== Small extracellular vesicles versus soluble host cell protein from logarithmic-phase CHO-K1 cultures ==

CHO-K1 cells were grown in serum-free suspension batch culture in bioreactors and sampled during exponential growth. Small extracellular vesicles were pelleted at 100,000 g from filtered, concentrated broth. The vesicle-depleted soluble proteins that passed a 100 kDa membrane were concentrated and precipitated separately as host cell protein.

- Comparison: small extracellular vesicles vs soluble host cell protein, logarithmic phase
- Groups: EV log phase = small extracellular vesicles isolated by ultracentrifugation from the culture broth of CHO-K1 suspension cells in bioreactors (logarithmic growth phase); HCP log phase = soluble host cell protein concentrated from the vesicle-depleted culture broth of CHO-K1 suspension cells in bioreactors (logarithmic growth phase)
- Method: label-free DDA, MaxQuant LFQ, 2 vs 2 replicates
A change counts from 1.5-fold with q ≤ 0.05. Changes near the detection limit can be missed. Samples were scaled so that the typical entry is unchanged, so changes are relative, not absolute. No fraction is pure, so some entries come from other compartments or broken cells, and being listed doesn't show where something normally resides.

Of 49 proteins tested, 15 were higher and 10 lower in “EV log phase” than in “HCP log phase”.

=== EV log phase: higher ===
- Laminin subunit alpha-5 (Lama5) | 130x, 2/2 agree
- EMILIN-1 (Emilin1) | 83x, 2/2 agree
- Basement membrane-specific heparan sulfate proteoglycan core protein (I79_010495) | 44x, 2/2 agree
- Peroxidasin (Pxdn) | 40x, 2/2 agree
- Fructose-bisphosphate aldolase (Aldoa) | 34x, 2/2 agree
- Hspa8 | 26x, 2/2 agree
- Fibronectin (I79_017372) | 22x, 2/2 agree
- Lamb1 | 12x, 2/2 agree
- Collagen alpha-2(V) chain (H671_2g5665) | 11x, 2/2 agree
- Nidogen-1 (I79_015301) | 11x, 2/2 agree
- Annexin (Anxa1) | 8.1x, 2/2 agree
- Collagen alpha-1(III) chain-like isoform 2 (H671_2g5666) | 5.7x, 2/2 agree
- Transketolase (Tkt) | 5x, 2/2 agree
- Endoplasmin (Hsp90b1) | 3.7x, 2/2 agree
- Gpc1 | 2.9x, 2/2 agree

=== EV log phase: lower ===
- Nucleobindin-2 (I79_022367) | 180x, 2/2 agree
- Follistatin-related protein 1 (I79_007438) | 9.6x, 2/2 agree
- Nucleobindin-1 (Nucb1) | 9.3x, 2/2 agree
- Insulin-like growth factor-binding protein 4 (Igfbp4) | 6.3x, 2/2 agree
- Nucleolin (I79_022400) | 3.4x, 2/2 agree
- N(4)-(Beta-N-acetylglucosaminyl)-L-asparaginase (Aga) | 3x, 2/2 agree
- Lysosomal alpha-glucosidase (Gaa) | 2.9x, 2/2 agree
- Prelamin-A/C (I79_009616) | 2.8x, 2/2 agree
- Chondroitin sulfate proteoglycan 4 (I79_003599) | 2.4x, 2/2 agree

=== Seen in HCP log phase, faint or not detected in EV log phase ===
- FAM3 metabolism regulating signaling molecule C (Fam3c) | 2/2 replicates

The vesicle fraction is richer in basement-membrane proteins (laminin alpha-5 and beta-1, perlecan, nidogen, collagens, peroxidasin) and in cytosolic proteins such as aldolase A, Hsc70 and annexin A1. The soluble fraction is richer in classically secreted proteins, including nucleobindin-1 and -2, follistatin-related protein 1 and IGFBP4, and in lysosomal enzymes. Comparatively few proteins were quantified in the soluble fraction at this phase, so the comparison covers a limited set.